== Polr2K, DNA-directed RNA polymerases I, II, and III subunit RPABC4, Drosophila melanogaster [Q6IGE3] ==

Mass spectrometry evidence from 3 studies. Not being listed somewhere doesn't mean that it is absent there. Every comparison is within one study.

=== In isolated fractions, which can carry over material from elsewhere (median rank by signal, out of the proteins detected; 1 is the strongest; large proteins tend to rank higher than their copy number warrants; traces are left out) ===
  L2-4 cells, chromatin  rank 57 of 3400 (1 study)
  embryo, nucleus  rank 390 of 3600 (1 study)
  L2-4 cells, soluble nuclear extract  rank 1100 of 3800 (1 study)

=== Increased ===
  Fl(2)d knockdown vs lacZ control knockdown [Drosophila S2R+ cells]: 1.6x (n=4)